## DNA replication licensing factor MCM4 (MCM4), Homo sapiens (entries 1 to 292 of 1168)

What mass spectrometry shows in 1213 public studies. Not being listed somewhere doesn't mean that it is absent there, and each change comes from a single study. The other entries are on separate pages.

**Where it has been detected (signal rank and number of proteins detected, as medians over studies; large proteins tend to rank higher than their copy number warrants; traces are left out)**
KG-1 cells  no. 89 of 6000 (1 study)
SET-2 cells  no. 100 of 5900 (1 study)
MOLT-4 cells  no. 110 of 5600 (2 studies, 91 to 130)
giant cell tumor of bone cells  no. 120 of 7000 (1 study)
RC-K8 cells  no. 140 of 7800 (1 study)
U1 cells (Homo sapiens with Human immunodeficiency virus 1)  no. 120 of 6400 (1 study)
cervical squamous cell carcinoma cells  no. 120 of 6300 (1 study)
acute myeloid leukemia cells  no. 110 of 4300 (1 study)
MKL-1 cells (Homo sapiens with Merkel cell polyomavirus)  no. 100 of 3900 (1 study)
PeTa cells  no. 100 of 3700 (1 study)
GSC456 glioblastoma stem cells  no. 140 of 7000 (1 study)
naive pluripotent stem cells  no. 110 of 4300 (1 study)
WaGa cells (Homo sapiens with Merkel cell polyomavirus)  no. 110 of 4200 (1 study)
NALM-6 cells  no. 160 of 8100 (1 study)
RS4;11 cells  no. 140 of 5800 (1 study)
KYSE-270 cells  no. 170 of 8300 (1 study)
cancer cell lines  no. 160 of 6900 (2 studies, 100 to 220)
SCaBER cells  no. 140 of 5400 (1 study)
HL-60 cells  no. 130 of 4600 (6 studies, 50 to 480)
KBM-7 cells  no. 170 of 7500 (1 study)
SK-N-BE(2) cells (Homo sapiens with Human alphaherpesvirus 3)  no. 150 of 5600 (1 study)
SIG-M5 cells  no. 150 of 5800 (1 study)
HEL92.1.7 cells  no. 150 of 5800 (1 study)
OCI-Ly1 cells  no. 180 of 7900 (1 study)
ventricular zone  no. 100 of 2600 (1 study)
EOL-1 cells  no. 160 of 5900 (1 study)
PNT1A cells  no. 150 of 5300 (1 study)
293T cells (Homo sapiens with Severe acute respiratory syndrome coronavirus 2)  no. 180 of 7600 (1 study)
PLB-985 cells  no. 170 of 5900 (1 study)
SNU-C5 cells (Homo sapiens with Escherichia coli)  no. 210 of 9100 (1 study)
KMS-34 cells  no. 150 of 4700 (1 study)
stem cell-derived cerebral organoids  no. 160 of 5600 (1 study)
LS180 cells  no. 230 of 11000 (1 study)
Burkitt lymphoma tumor  no. 160 of 4900 (1 study)
C-28/I2 cells  no. 140 of 3800 (1 study)
KG-1a cells  no. 180 of 6000 (1 study)
iPS cells  no. 130 of 3400 (5 studies, 100 to 480)
1321N1 cells  no. 240 of 11000 (1 study)
SNU-C5 cells  no. 210 of 8000 (1 study)
SaOS-2 cells  no. 200 of 7000 (1 study)
MAST109 cells  no. 220 of 8700 (1 study)
COR-L24 cells  no. 230 of 8500 (1 study)
PL-21 cells  no. 190 of 5700 (1 study)
CD34+ bone marrow cells  no. 160 of 4100 (1 study)
OCI-AML2 cells  no. 180 of 5200 (2 studies, 180 to 190)
CD34+ hematopoietic stem/progenitor cells  no. 210 of 7000 (1 study)
ME-1 cells  no. 200 of 5800 (1 study)
Huh7 cells (Homo sapiens with SARS coronavirus)  no. 210 of 6500 (1 study)
OCI-AML3 cells  no. 170 of 4300 (3 studies, 160 to 460)
CHME3 cells  no. 160 of 3800 (1 study)
A549 cells (Homo sapiens with Human adenovirus C serotype 5)  no. 200 of 5600 (1 study)
SKM-1 cells  no. 210 of 6000 (1 study)
pancreatic stellate cells  no. 180 of 4200 (1 study)
Mast97 cells  no. 260 of 8700 (1 study)
ML-2 cells  no. 210 of 5800 (1 study)
lymphoma cell lines  no. 270 of 9100 (1 study)
1BR3-hTERT cells  no. 240 of 7400 (1 study)
MM6 cells  no. 220 of 5900 (1 study)
RPMI-8226 cells  no. 200 of 4900 (3 studies, 160 to 550)
GP2d cells  no. 220 of 6200 (1 study)
A673 cells  no. 220 of 5900 (2 studies, 200 to 240)
AC16 cells (Homo sapiens with Severe acute respiratory syndrome coronavirus 2)  no. 190 of 4400 (1 study)
KM12L4a cells  no. 220 of 5600 (1 study)
OCI-AML5 cells  no. 220 of 5900 (1 study)
lymphoblastoid cells  no. 170 of 3600 (2 studies, 120 to 230)
Expi293F cells  no. 170 of 3400 (1 study)
THP-1 cells (Homo sapiens with Semliki Forest virus)  no. 200 of 4900 (1 study)
Kasumi-1 cells  no. 190 of 4500 (3 studies, 170 to 200)
cultured breast cell line  no. 240 of 6900 (1 study)
JeKo-1 cells  no. 220 of 5500 (1 study)
U-937 cells  no. 210 of 4900 (7 studies, 140 to 380)
Merkel cell carcinoma xenograft tumor (Homo sapiens with Mus musculus)  no. 310 of 11000 (1 study)
Mono-Mac-6 cells  no. 240 of 6000 (1 study)
OMM2.3 cells  no. 180 of 3300 (1 study)
LN-229 cells  no. 170 of 2900 (1 study)
92-1 cells  no. 170 of 2900 (1 study)
SD-1 cells  no. 240 of 5700 (1 study)
embryonic stem cells  no. 270 of 7100 (6 studies, 160 to 790)
iPSC-derived cardiac cells  no. 260 of 6800 (1 study)
Panc 10.05 cells  no. 240 of 5500 (1 study)
NCI-H1568 cells  no. 270 of 7200 (1 study)
HCCLM3 cells  no. 250 of 5800 (1 study)
293T cells  no. 240 of 5400 (2 studies, 190 to 290)
NB4 cells  no. 230 of 4900 (2 studies, 140 to 320)
H9 embryonic stem cells  no. 220 of 4600 (1 study)
D283 Med cells  no. 330 of 9600 (1 study)
Ewing sarcoma xenograft tumors (Homo sapiens with Mus musculus)  no. 250 of 5600 (1 study)
activated CD4+ T cells  no. 200 of 3400 (1 study)
MCF7 and T47D cells  no. 290 of 7400 (1 study)
HK-2 cells (Homo sapiens with Severe acute respiratory syndrome coronavirus 2)  no. 220 of 4300 (1 study)
SU.86.86 cells  no. 300 of 7900 (1 study)
451Lu cells  no. 220 of 4000 (1 study)
OPM-2 cells  no. 320 of 8100 (1 study)
JJN-3 cells  no. 320 of 8400 (1 study)
mammary epithelial and breast cancer cell lines  no. 230 of 4300 (1 study)
osteosarcoma cells  no. 300 of 7100 (1 study)
UT-7 cells  no. 270 of 5900 (1 study)
T2 cells  no. 250 of 4700 (1 study)
Ewing sarcoma cells  no. 310 of 7300 (1 study)
embryoid bodies  no. 310 of 7200 (1 study)
Jurkat cells  no. 270 of 5600 (19 studies, middle half 180 to 400)
HSMM-C3 cells  no. 240 of 4100 (1 study)
Caco-2 cells (Homo sapiens with Severe acute respiratory syndrome coronavirus 2)  no. 270 of 5100 (4 studies, 200 to 400)
RKO cells  no. 270 of 5200 (9 studies, middle half 240 to 300)
LP-1 cells  no. 340 of 8100 (1 study)
A549-hACE2 cells (Homo sapiens with Severe acute respiratory syndrome coronavirus 2)  no. 310 of 6700 (1 study)
SK-MEL-147 cells  no. 340 of 8000 (1 study)
Huh7 cells (Homo sapiens with Severe acute respiratory syndrome coronavirus 2)  no. 290 of 5900 (2 studies, 200 to 390)
LNCaP AI cells  no. 320 of 6700 (1 study)
NT2-D1 cells  no. 270 of 4800 (1 study)
KCNR cells  no. 360 of 8700 (1 study)
ovarian clear cell carcinoma cells  no. 300 of 6100 (1 study)
MD55A3 cells  no. 340 of 7700 (1 study)
bladder cancer cell lines  no. 270 of 4900 (1 study)
SK-MEL-28 cells  no. 330 of 7000 (2 studies, 320 to 350)
A549-ACE2 cells  no. 300 of 5700 (3 studies, 190 to 580)
BLM cells  no. 350 of 7700 (1 study)
LM3 cells  no. 290 of 5300 (1 study)
A549-ACE2 cells (Homo sapiens with Severe acute respiratory syndrome coronavirus 2)  no. 310 of 5700 (3 studies, 230 to 540)
induced pluripotent stem cells  no. 340 of 7000 (20 studies, middle half 220 to 360)
A549-hACE2 cells  no. 340 of 6700 (1 study)
MO3.13 cells  no. 170 of 1700 (4 studies, 130 to 400)
SW480 cells  no. 330 of 6500 (9 studies, middle half 300 to 450)
A549 cells (Homo sapiens with Influenza A virus)  no. 350 of 7100 (4 studies, 300 to 430)
Ramos cells  no. 280 of 4500 (5 studies, 160 to 730)
NCI-H660 cells  no. 400 of 9500 (1 study)
neural stem cell spheroids  no. 220 of 2600 (1 study)
SW48 cells  no. 250 of 3400 (1 study)
T-ALL cells  no. 300 of 4800 (2 studies, 230 to 360)
A1847 cells  no. 290 of 4400 (1 study)
Flp-In T-REx 293 cells  no. 400 of 8300 (1 study)
MDA-MB-468 cells  no. 340 of 6200 (4 studies, 280 to 780)
HEL cells  no. 320 of 5500 (1 study)
HFFF-TERT fibroblasts (Homo sapiens with human cytomegalovirus)  no. 340 of 5800 (1 study)
UM-UC-3 cells  no. 290 of 4100 (2 studies, 210 to 360)
SUM159PT cells  no. 340 of 5600 (5 studies, 190 to 950)
SW620 cells  no. 320 of 5000 (6 studies, 180 to 780)
low-grade serous ovarian cancer cells  no. 260 of 3400 (1 study)
A431/CCKBR cells  no. 270 of 3500 (1 study)
CD4+ T cells  no. 400 of 7700 (3 studies, 370 to 440)
gastric cancer cell lines  no. 400 of 7500 (1 study)
vertebra bone marrow  no. 340 of 5400 (1 study)
LS1034 cells  no. 420 of 7900 (1 study)
SeAx cells  no. 280 of 3500 (1 study)
HAP1 cells  no. 400 of 7000 (12 studies, middle half 210 to 510)
cultured cancer cells  no. 430 of 8300 (1 study)
Huh7 cells (Homo sapiens with MERS coronavirus)  no. 390 of 6900 (1 study)
OV81.2 cells  no. 400 of 7200 (1 study)
Patu-T cells  no. 250 of 2800 (1 study)
HCT116 cells  no. 350 of 5400 (32 studies, middle half 250 to 570)
MOLM-13 cells  no. 340 of 4800 (4 studies, 90 to 470)
peripheral blood AML blasts  no. 360 of 5500 (1 study)
SH-SY5Y cells  no. 410 of 7100 (15 studies, middle half 300 to 590)
SW1990 cells  no. 410 of 7000 (1 study)
peripheral blood leukemia cells  no. 370 of 5600 (3 studies, 330 to 460)
K562 cells  no. 380 of 5900 (24 studies, middle half 310 to 520)
HPAC cells  no. 330 of 4300 (2 studies, 320 to 340)
HaCaT cells (Homo sapiens with Human alphaherpesvirus 1)  no. 380 of 5800 (1 study)
MEL202 R625G-DEG cells  no. 450 of 7900 (1 study)
TIG-3 cells  no. 410 of 6700 (1 study)
OCI cells  no. 270 of 2900 (1 study)
TT cells  no. 460 of 8100 (1 study)
HFFF-TERT fibroblasts (Homo sapiens with Vaccinia virus)  no. 430 of 6900 (2 studies, 420 to 440)
iPSC-derived podocytes  no. 300 of 3400 (1 study)
MDA-MB-435 cells  no. 240 of 2000 (1 study)
HEK293T cells  no. 370 of 4900 (49 studies, middle half 270 to 470)
HEK293 cells  no. 390 of 5500 (52 studies, middle half 280 to 650)
MUTZ-3 cells  no. 340 of 4200 (1 study)
A549 cells (Homo sapiens with Simian adenovirus Y25 with Severe acute respiratory syndrome coronavirus 2)  no. 420 of 6400 (1 study)
SK-N-BE(2) cells  no. 430 of 6600 (2 studies, 170 to 690)
tumor pericytes  no. 400 of 5600 (1 study)
A2780 cells  no. 420 of 6100 (4 studies, 180 to 560)
induced regulatory T cells  no. 320 of 3500 (1 study)
MDA-MB-231-LM2 cells  no. 400 of 5600 (1 study)
hematopoietic stem cells  no. 320 of 3500 (1 study)
NCI-H1975 cells  no. 400 of 5500 (2 studies, 370 to 430)
QBI-293 cells  no. 450 of 7000 (1 study)
mobilized peripheral blood CD34+ cells  no. 500 of 8300 (1 study)
HFFF-TERT fibroblasts  no. 460 of 6900 (2 studies, 450 to 460)
OECM-1 cells  no. 450 of 6700 (1 study)
RD cells (Homo sapiens with Enterovirus A71)  no. 280 of 2600 (1 study)
U2OS cells  no. 400 of 5200 (18 studies, middle half 240 to 560)
HEK293A cells  no. 370 of 4400 (1 study)
THP-1 cells  no. 370 of 4400 (18 studies, middle half 190 to 650)
trophectoderm-like cells  no. 520 of 8600 (1 study)
colon cancer cells  no. 440 of 6100 (1 study)
ChiPS4 cells  no. 350 of 3900 (1 study)
MIA PaCa-2 cells  no. 410 of 5200 (12 studies, middle half 320 to 560)
SU-DIPGXIII cells  no. 290 of 2600 (1 study)
ERα-CALUX cells  no. 390 of 4700 (1 study)
SCC13 cells  no. 380 of 4400 (1 study)
CD8+ CAR-T cells  no. 460 of 6400 (1 study)
H4 neuroglioma cells  no. 340 of 3500 (1 study)
MV4-11 cells  no. 470 of 6300 (6 studies, 180 to 770)
HUVEC-CS cells  no. 460 of 5900 (1 study)
HLE-B3 cells  no. 410 of 4600 (1 study)
Flp-In 293 cells  no. 520 of 7700 (1 study)
Huh1 cells  no. 460 of 5900 (2 studies, 190 to 730)
DKFZ-BT66 cells  no. 460 of 5700 (1 study)
MM.1S cells  no. 460 of 5600 (8 studies, middle half 180 to 570)
Hs 578T cells  no. 460 of 5600 (2 studies, 280 to 640)
22Rv1 cells  no. 430 of 5100 (9 studies, middle half 260 to 680)
hESC-derived organoids  no. 520 of 7200 (1 study)
fibroblasts (Homo sapiens with human cytomegalovirus)  no. 500 of 6600 (1 study)
luminal progenitor cells  no. 470 of 5800 (1 study)
T cells  no. 380 of 3900 (6 studies, 110 to 830)
MCF7 cells  no. 400 of 4200 (37 studies, middle half 250 to 740)
A549 cells (Homo sapiens with Influenza B virus)  no. 460 of 5300 (1 study)
CHP-212 cells  no. 270 of 1900 (1 study)
glioblastoma cells  no. 500 of 6400 (5 studies, 180 to 2900)
Hep3B2.1-7 cells  no. 510 of 6600 (1 study)
GAMG cells  no. 530 of 7000 (2 studies, 420 to 640)
A-498 cells  no. 540 of 7400 (1 study)
lentoid bodies  no. 590 of 8700 (1 study)
UMRC-2 cells  no. 310 of 2400 (1 study)
SK-N-SH cells (Homo sapiens with Severe acute respiratory syndrome coronavirus 2)  no. 440 of 4600 (1 study)
epithelial cells  no. 340 of 2900 (1 study)
A431 cells  no. 510 of 6200 (4 studies, 200 to 1500)
DLD-1 cells  no. 400 of 3800 (9 studies, middle half 310 to 520)
Ishikawa cells  no. 480 of 5400 (2 studies, 180 to 780)
pelvis bone marrow  no. 480 of 5500 (1 study)
OV231 cells  no. 550 of 7200 (1 study)
medulloblastoma  no. 570 of 7700 (2 studies, 310 to 830)
HEK293T cells (Homo sapiens with Severe acute respiratory syndrome coronavirus 2)  no. 480 of 5200 (1 study)
EA.hy926 cells  no. 580 of 7900 (2 studies, 440 to 730)
bone marrow leukemic blasts  no. 310 of 2200 (1 study)
A549 cells  no. 520 of 6200 (29 studies, middle half 360 to 690)
THP-1 macrophages (Homo sapiens with Vaccinia virus)  no. 560 of 7200 (1 study)
renal proximal tubular epithelial cells (Homo sapiens with BK polyomavirus)  no. 570 of 7500 (1 study)
DAOY cells  no. 510 of 5900 (2 studies, 220 to 810)
LNCaP-abl cells  no. 290 of 1900 (1 study)
iPSC-derived neuronal cells  no. 580 of 7600 (1 study)
LM2 cells  no. 570 of 7400 (1 study)
SW480 and SW620 cells  no. 410 of 3700 (1 study)
fibroblasts (Homo sapiens with Murine respirovirus)  no. 580 of 7300 (1 study)
RERF-LC-KJ cells  no. 380 of 3300 (1 study)
2102Ep cells  no. 380 of 3200 (1 study)
imBMEP-A cells  no. 400 of 3500 (1 study)
NB1 cells  no. 620 of 8300 (2 studies, 600 to 640)
B-ALL cells  no. 290 of 1800 (1 study)
C1R cells  no. 320 of 2200 (1 study)
AML cells  no. 520 of 5800 (4 studies, 110 to 1400)
LX-2 cells  no. 580 of 7300 (2 studies, 400 to 760)
NT2 cells  no. 530 of 6100 (2 studies, 450 to 620)
neural stem cells  no. 630 of 8400 (2 studies, 580 to 670)
Caco-2 cells  no. 480 of 4900 (6 studies, 190 to 2600)
LS174T cells  no. 480 of 4700 (2 studies, 330 to 630)
NCH82 cells  no. 360 of 2600 (1 study)
SupT1 cells  no. 340 of 2300 (1 study)
pluripotent stem cells  no. 530 of 5600 (1 study)
BT-549 cells  no. 540 of 5900 (4 studies, 280 to 890)
OVCAR-8 cells  no. 550 of 6000 (3 studies, 150 to 1000)
hTERT RPE-1 cells  no. 610 of 7100 (3 studies, 530 to 940)
SKOV3-IP1 cells  no. 580 of 6300 (1 study)
A549-ACE2 cells (Homo sapiens with Severe acute respiratory syndrome-related coronavirus)  no. 550 of 5700 (1 study)
BPH1 cells  no. 290 of 1600 (1 study)
BJ-5ta cells  no. 580 of 6400 (1 study)
leukemic stem/progenitor cells  no. 650 of 7800 (1 study)
renal proximal tubular epithelial cells  no. 640 of 7500 (1 study)
SEM cells  no. 660 of 8100 (1 study)
KM12 cells  no. 550 of 5500 (2 studies, 430 to 660)
ABC-1 cells  no. 430 of 3300 (1 study)
DU145 cells  no. 580 of 6200 (2 studies, 530 to 640)
glioma stem cells  no. 620 of 7000 (3 studies, 580 to 780)
low-density neutrophils  no. 420 of 3200 (1 study)
neural progenitor cells  no. 470 of 4000 (6 studies, 210 to 680)
AC16 cells  no. 600 of 6500 (2 studies, 470 to 740)
H460 cells  no. 520 of 4800 (2 studies, 420 to 620)
HMC3 cells  no. 680 of 8100 (2 studies, 660 to 700)
SiHa cells  no. 290 of 1400 (1 study)
prostate cancer cells  no. 640 of 7100 (3 studies, 320 to 790)
NCI-H2030 cells  no. 570 of 5600 (2 studies, 240 to 900)
NCI-H1650 cells  no. 440 of 3300 (1 study)
WM-266-4 cells  no. 380 of 2500 (1 study)
JSQ-3 cells  no. 440 of 3300 (1 study)
Huh7 cells  no. 630 of 6500 (14 studies, middle half 330 to 720)
iPSC-derived neural stem cells  no. 300 of 1500 (1 study)
HEK293T cells (Homo sapiens with Human immunodeficiency virus 1)  no. 220 of 800 (1 study)
PL45 cells  no. 390 of 2500 (1 study)
NLF cells  no. 470 of 3600 (1 study)
SiHa cells (Homo sapiens with Human papillomavirus type 16)  no. 490 of 3900 (1 study)
peripheral blood leukocytes  no. 500 of 4100 (1 study)
IGROV1 cells  no. 570 of 5200 (1 study)
DKFZ-BT40 cells  no. 600 of 5600 (1 study)
T-REx-293 cells  no. 670 of 7100 (2 studies, 300 to 1000)
THP-1 macrophages  no. 590 of 5500 (7 studies, 220 to 2900)
HEK293 Flp-In cells  no. 730 of 8400 (1 study)
OMM2.5 cells  no. 460 of 3400 (1 study)
iPSC-derived midbrain progenitor cells  no. 660 of 6700 (1 study)
143B cells  no. 540 of 4500 (1 study)
SCC61 cells  no. 460 of 3300 (1 study)
fibroblasts (Homo sapiens with Human betaherpesvirus 5)  no. 670 of 6900 (1 study)